**Tc00.1047053510287.10 Dynein light chain in Trypanosoma cruzi [Q4CU79]**

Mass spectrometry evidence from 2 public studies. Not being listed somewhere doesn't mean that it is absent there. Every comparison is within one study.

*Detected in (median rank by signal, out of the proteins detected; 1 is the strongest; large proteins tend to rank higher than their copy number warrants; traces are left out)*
  epimastigotes [rank 890 of 7500 (1 study)]
  cultured cells [rank 960 of 3200 (1 study)]
  trypomastigotes [rank 1000 of 3400 (1 study)]
  cultured cells (Trypanosoma cruzi with Rattus norvegicus) [rank 1600 of 3100 (1 study)]
  amastigotes [rank 2300 of 4700 (1 study)]

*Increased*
  metacyclic trypomastigotes vs epimastigotes — Trypanosoma cruzi Sylvio X10 metacyclic trypomastigotes purified from culture vs Trypanosoma cruzi Sylvio X10 epimastigotes from axenic culture — 2x (n=4)

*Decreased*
  amastigote vs epimastigote stage — Trypanosoma cruzi CL Brener parasites — 3.8x (n=8)